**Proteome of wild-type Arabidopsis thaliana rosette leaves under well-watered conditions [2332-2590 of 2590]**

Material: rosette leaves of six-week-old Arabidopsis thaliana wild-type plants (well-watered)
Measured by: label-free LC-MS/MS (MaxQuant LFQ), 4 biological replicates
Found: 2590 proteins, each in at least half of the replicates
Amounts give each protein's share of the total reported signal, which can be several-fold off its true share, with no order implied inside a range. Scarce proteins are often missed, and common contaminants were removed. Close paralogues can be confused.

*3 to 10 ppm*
L-ascorbate oxidase (AAO)
Calcium-transporting ATPase 1 (ACA1)
Calcium-transporting ATPase 2, plasma membrane-type (ACA2/ACA7)
ALBINO3-like protein 1, chloroplastic (ALB4)
Ammonium transporter 1 member 1 (AMT1-1)
Ammonium transporter 2 (AMT2)
5'-adenylylsulfate reductase 2, chloroplastic (APR2/APR3/APR1)
L-arabinokinase (ARA1)
Rac-like GTP-binding protein ARAC5 (ARAC5/ARAC4/ARAC3)
Protein ACCUMULATION AND REPLICATION OF CHLOROPLASTS 6, chloroplastic (ARC6)
1-aminocyclopropane-1-carboxylate oxidase homolog 6 (At1g04350)
UBA domain-containing protein (At1g04850)
(thale cress) hypothetical protein (At1g09740)
AT1G19140.1
Calcium-binding EF hand family protein (At1g21630)
At1g32160/F3C3_6 (At1g32160)
YbaK/aminoacyl-tRNA synthetase-associated domain-containing protein (At1g44835)
Calcium-dependent lipid-binding family protein (At1g48090)
Glutamine-dependent NAD(+) synthetase (At1g55090)
AP-1 complex subunit gamma-2 (At1g60070)
Molybdate-anion transporter (At1g64650)
Transmembrane protein, putative (DUF2358) (At1g65230)
Uncharacterized protein (At1g69250)
Anthranilate phosphoribosyltransferase (At1g70570)
Uncharacterized aarF domain-containing protein kinase At1g71810, chloroplastic (At1g71810)
Transducin family protein / WD-40 repeat family protein (At1g71840)
Inhibitor I9 domain-containing protein (At1g71950)
Ribulose bisphosphate carboxylase/oxygenase activase, chloroplastic (At1g73110)
Translation initiation factor IF-2 like protein (At1g76810)
AT1G78880.1
Glucan endo-1,3-beta-glucosidase 3 (At2g01630)
UPF0548 protein At2g17695 (At2g17695)
Transmembrane protein (At2g18690)
At2g21530 (At2g21530)
Uncharacterized protein At2g22400 (At2g22400)
Probable inactive receptor kinase At2g26730 (At2g26730)
Uncharacterized protein At2g27730, mitochondrial (At2g27730)
Histone deacetylase complex subunit SAP18 (At2g45640)
Putative H/ACA ribonucleoprotein complex subunit 1-like protein 1 (At3g03920)
Heme-binding-like protein At3g10130, chloroplastic (At3g10130)
Glucan endo-1,3-beta-glucosidase 4 (At3g13560)
Coatomer subunit beta'-3 (At3g15980)
Probable inactive nicotinamidase At3g16190 (At3g16190)
DAC (At3g17930)
Calcineurin b subunit (Protein phosphatase 2b regulatory subunit)-like protein (At3g18430)
AT3G23640.2
Uncharacterized protein At3g29185 (At3g29185)
Glycosyl hydrolase family protein (At3g47000)
Uncharacterized protein (At3g53560)
Palmitoyl-protein thioesterase 1 (At3g60340)
Phosphoglycerate mutase family protein (At3g60440)
Phosphoglycerate mutase family protein (At3g60450)
AT3g62110 (At3g62110)
Glycoside hydrolase family 19 catalytic domain-containing protein (At4g01700)
At4g02725 (At4g02725)
Organic solute transporter ostalpha protein (DUF300) (At4g21570)
(thale cress) hypothetical protein (At4g21620)
At4g24330 (At4g24330)
Molybdate-anion transporter (At4g27720.1)
Probable protein phosphatase 2C 62 (At4g33500)
Phospholipase-like protein (PEARLI 4) family protein (At4g38550)
AT4g39150/T22F8_50 (At4g39150)
Acyl-CoA-binding domain-containing protein (At5g04420)
AT5G05480.1
Calnexin homolog 2 (At5g07340)
ER membrane protein complex subunit 4 (At5g10780)
Mitochondrial substrate carrier family protein (At5g15640)
AT5G16550.1
Probable inactive receptor kinase At5g16590 (At5g16590)
(thale cress) hypothetical protein (At5g20140)
At5g22020 (At5g22020)
Stress regulated protein (At5g27290)
ENHANCED DISEASE RESISTANCE protein (DUF1336) (At5g35180)
Cysteine--tRNA ligase 2, cytoplasmic (At5g38830)
AT5G47860.1
CYP96A4 (At5g52320)
Putative 4-hydroxy-4-methyl-2-oxoglutarate aldolase 3 (At5g56260)
Protein AUXIN RESPONSE 4 (AXR4)
Beta-adaptin-like protein A (BETAA-AD)
Beta-adaptin-like protein C (BETAC-AD)
Beta-galactosidase 1 (BGAL1)
Beta-glucosidase 40 (BGLU40)
Auxin transport protein BIG (BIG)
Protein BONZAI 2 (BON2/BON1)
Cullin-associated NEDD8-dissociated protein 1 (CAND1)
Protein COFACTOR ASSEMBLY OF COMPLEX C SUBUNIT B CCB2, chloroplastic (CCB2)
Protein CIA1 (CIA1)
Chaperone protein ClpC2, chloroplastic (CLPC2)
Probable calcium-binding protein CML20 (CML20)
5-formyltetrahydrofolate cyclo-ligase-like protein COG0212 (COG0212)
Conserved oligomeric Golgi complex subunit 5 (COG5)
N-carbamoylputrescine amidase (CPA)
Calcium-dependent protein kinase 29 (CPK29)
Chaperonin 60 subunit beta 2, chloroplastic (CPN60B2)
Cleavage and polyadenylation specificity factor subunit 3-I (CPSF73-I)
Prolycopene isomerase, chloroplastic (CRTISO)
Protein CROWDED NUCLEI 1 (CRWN1)
COP9 signalosome complex subunit 5a (CSN5A)
COP9 signalosome complex subunit 7 (CSN7)
Beta-fructofuranosidase, insoluble isoenzyme CWINV1 (CWINV1)
Thioredoxin-like protein CXXS1 (CXXS1)
Peptidyl-prolyl cis-trans isomerase CYP18-2 (CYP18-2)
Cytochrome P450 71B23 (CYP71B23)
DEK domain-containing chromatin-associated protein 3 (DEK3)
DJ-1 protein homolog E (DJ1E)
Chaperone protein dnaJ A6, chloroplastic (DJA6)
Ubiquitin domain-containing protein DSK2b (DSK2B)
Enoyl-CoA hydratase 2, peroxisomal (ECH2)
Probable enoyl-CoA hydratase 1, peroxisomal (ECHIA)
Eukaryotic translation initiation factor isoform 4E (EIF(ISO)4E)
Ethylene-insensitive protein 2 (EIN2)
Eukaryotic peptide chain release factor subunit 1-3 (ERF1-3/ERF1-2)
Ricin B-like lectin EULS3 (EULS3)
Ferredoxin C 2, chloroplastic (FDC2)
Peptidyl-prolyl cis-trans isomerase FKBP17-1, chloroplastic (FKBP17-1)
Peptidyl-prolyl cis-trans isomerase FKBP20-2, chloroplastic (FKBP20-2)
Fructokinase-like 2, chloroplastic (FLN2)
Bifunctional protein FolD 4, chloroplastic (FOLD4)
Superoxide dismutase [Fe] 1, chloroplastic (FSD1)
Superoxide dismutase [Fe] 2, chloroplastic (FSD2)
Superoxide dismutase [Fe] 3, chloroplastic (FSD3)
ATP-dependent zinc metalloprotease FTSH 12, chloroplastic (FTSH12)
ATP-dependent zinc metalloprotease FTSH 3, mitochondrial (FTSH3)
Fumarate hydratase 2 (FUM2)
Glucose-6-phosphate 1-dehydrogenase 6, cytoplasmic (G6PD6)
Polygalacturonate 4-alpha-galacturonosyltransferase (GAUT1)
Nuclear pore complex protein GP210 (GB210)
Glycerophosphodiester phosphodiesterase GDPD5 (GDPD5)
ATPase GET3D, chloroplastic (GET3D)
Ferredoxin-dependent glutamate synthase 2, chloroplastic (GLU2)
Glutaredoxin-C4 (GRXC4)
Histone deacetylase 19 (HDA19)
Alpha-hydroxynitrile lyase (HNL)
Alkaline/neutral invertase A, mitochondrial (INVA/INVH)
Isoamylase 1, chloroplastic (ISA1)
Stress-induced protein KIN2 (KIN2)
Homeobox protein knotted-1-like 4 (KNAT4/KNAT3/KNAT5)
Lycopene beta cyclase, chloroplastic (LCY1)
Octanoyltransferase LIP2, mitochondrial (LIP2)
1-acyl-sn-glycerol-3-phosphate acyltransferase 2 (LPAT2)
Putative lipid phosphate phosphatase 3, chloroplastic (LPP3)
Methylcrotonoyl-CoA carboxylase beta chain, mitochondrial (MCCB)
Protein MITOFERRINLIKE 1, chloroplastic (MFL1)
Monogalactosyldiacylglycerol synthase 1, chloroplastic (MGD1)
MLP-like protein 28 (MLP28)
External alternative NAD(P)H-ubiquinone oxidoreductase B1, mitochondrial (NDB1)
Cysteine desulfurase 1, chloroplastic (NFS2)
NDR1/HIN1-like protein 1 (NHL1)
NDR1/HIN1-like protein 12 (NHL12)
Cysteine desulfurase, mitochondrial (NIFS1)
Nuclear-pore anchor (NUA)
Nudix hydrolase 14, chloroplastic (NUDT14)
Nudix hydrolase 2 (NUDT2)
Mitochondrial metalloendopeptidase OMA1 (OMA1)
Prolyl 4-hydroxylase 2 (P4H2)
Protein disulfide-isomerase like 2-2 (PDIL2-2)
Peroxidase 17 (PER17)
Peroxisomal membrane protein PEX14 (PEX14)
Prefoldin subunit 3 (PFD3)
Auxin efflux carrier component 3 (PIN3)
Aquaporin PIP2-3 (PIP2-3)
Peroxisomal and mitochondrial division factor 1 (PMD1)
Pectinesterase 1 (PME1)
Probable pectinesterase/pectinesterase inhibitor 35 (PME35)
Protein arginine N-methyltransferase 1.5 (PMRT15)
Probable protein phosphatase 2C 21 (PPC4-2)
Protein pleiotropic regulatory locus 1 (PRL1/PRL2)
Pyrroline-5-carboxylate reductase (PROC1)
Ribose-phosphate pyrophosphokinase 5, chloroplastic (PRS5/PRS1/PRS2)
Phosphoserine aminotransferase 2, chloroplastic (PSAT2)
Mitochondrial uncoupling protein 5 (PUMP5)
Vesicle-associated protein 1-2 (PVA12)
Abscisic acid receptor PYL1 (PYL1)
Ras-related protein RABE1a (RABE1A)
Small ribosomal subunit protein RACK1x (RACK1C)
Protein RAE1 (RAE1)
Probable cysteine protease RD19C (RD19C)
Protein RER1B (RER1B)
RGG repeats nuclear RNA binding protein B (RGGB)
DEAD-box ATP-dependent RNA helicase 6 (RH6)
Disease resistance protein RLM3 (RLM3)
Large ribosomal subunit protein eL20x (RPL18AC)
Large ribosomal subunit protein eL42z/eL42y (RPL36AA)
DNA-directed RNA polymerase subunit beta'' (rpoC2)
Large ribosomal subunit protein P2w (RPP2D)
Small ribosomal subunit protein uS19x (RPS15D)
Glycine-rich RNA-binding protein RZ1A (RZ1A)
Stearoyl-[acyl-carrier-protein] 9-desaturase 5, chloroplastic (S-ACP-DES5)
Exocyst complex component SEC15B (SEC15B)
Protein transport protein SEC24 B (SEC24B)
Protein transport protein SEC24 C (SEC24C)
SKP1-like protein 1B (SKP1B)
Sorting nexin 2A (SNX2A)
Dolichyl-diphosphooligosaccharide--protein glycosyltransferase subunit STT3B (STT3B)
SUN domain-containing protein 1 (SUN1)
Cysteine--tRNA ligase, chloroplastic/mitochondrial (SYCO)
TPR repeat-containing thioredoxin TDX (TDX)
Mitochondrial import inner membrane translocase subunit TIM44-2 (TIM44-2)
Mitochondrial import inner membrane translocase subunit TIM9 (TIM9)
Tobamovirus multiplication protein 2A (TOM2A)
Topless-related protein 2 (TPR2)
Probable alpha,alpha-trehalose-phosphate synthase [UDP-forming] 7 (TPS7)
Trafficking protein particle complex II-specific subunit 130 homolog (TRS130)
Uric acid degradation bifunctional protein TTL (TTL)
Splicing factor U2af large subunit A (U2AF65A)
Ubiquitin-activating enzyme E1 2 (UBA2)
Ubiquitin-conjugating enzyme E2 variant 1C (UEV1C)
UDP-glycosyltransferase 75B1 (UGT75B1)
UDP-glycosyltransferase 76C1 (UGT76C1)
Sterol 3-beta-glucosyltransferase UGT80A2 (UGT80A2)
UDP-glucuronic acid decarboxylase 1 (UXS1)
Protein VASCULAR ASSOCIATED DEATH 1, chloroplastic (VAD1)
Vacuolar sorting protein 18 (VPS18)
Vacuolar protein sorting-associated protein 26B (VPS26B)
Protein WEAK CHLOROPLAST MOVEMENT UNDER BLUE LIGHT 1 (WEB1)
Single-stranded DNA-binding protein WHY3, chloroplastic (WHY3)
Dehydrin Xero 2 (XERO2)
VAMP-like protein YKT61 (YKT61)

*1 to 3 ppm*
Aspartokinase 1, chloroplastic (AK1)
THO complex subunit 4B (ALY2)
Carboxymethylenebutenolidase homolog (At1g35420)
At2g41950/T6D20.26 (At2g41950)
Uncharacterized protein AT4g11860 (At4g11860)
AT4G17140.1
FAD synthase (At5g03430)
AT5G05520.1
V-SNARE coiled-coil homology domain-containing protein (At5g05570)
Translation machinery-associated protein 22 (At5g11900)
DUF7725 domain-containing protein (At5g53620)
Transmembrane protein 245 (At5g55960)
Probable sphingolipid transporter spinster homolog 2 (At5g64500)
Ubiquinone biosynthesis O-methyltransferase, mitochondrial (COQ3)
Superoxide dismutase [Cu-Zn] 3 (CSD3)
Sterol 14-demethylase (CYP51G1)
Cytochrome P450 86A2 (CYP86A2/CYP86A7/CYP86A8/…)
YTH domain-containing protein ECT2 (ECT2)
Eukaryotic translation initiation factor 4B2 (EIF4B2)
Eukaryotic translation initiation factor 4G (EIF4G)
Eukaryotic translation initiation factor 5A-3 (ELF5A-3)
Glycine-rich protein 3 short isoform (GRP3S)
Protein HEAT INTOLERANT 4 (HIT4)
Kinesin-like protein KIN-14B (KIN14B)
Lycopene epsilon cyclase, chloroplastic (LUT2)
Pre-mRNA-splicing factor SPF27 homolog (MOS4)
Non-specific phospholipase C3 (NPC3)
Nuclear pore complex protein NUP205 (NUP205)
Probable histone-arginine methyltransferase 1.4 (PRMT14)
Ras-related protein RABA1d (RABA1D)
B3 domain-containing protein REM19 (REM19)
Protein transport Sec1a (SEC1A)
Structural maintenance of chromosomes protein 1 (SMC1)
Starch synthase 2, chloroplastic/amyloplastic (SS2)
Protein TRIGALACTOSYLDIACYLGLYCEROL 3, chloroplastic (TGD3)
E3 ubiquitin-protein ligase UPL1 (UPL1)
V-type proton ATPase subunit G1 (VHA-G1)
Vacuolar protein sorting-associated protein 20 homolog 1 (VPS20.1)

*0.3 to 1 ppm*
E3 ubiquitin-protein ligase RING1-like (At3g19950)
Protein KINASE OF THE OUTER CHLOROPLAST MEMBRANE 1 (KOC1)
E3 ubiquitin-protein ligase UPL3 (UPL3)